# 5-Bromotryptophan

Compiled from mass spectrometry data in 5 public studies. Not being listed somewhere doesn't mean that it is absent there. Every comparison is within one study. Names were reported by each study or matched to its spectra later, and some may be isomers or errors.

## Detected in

- blood plasma (Homo sapiens) [3 studies]
- blood serum (Homo sapiens) [1 study]
- urine (Homo sapiens) [1 study]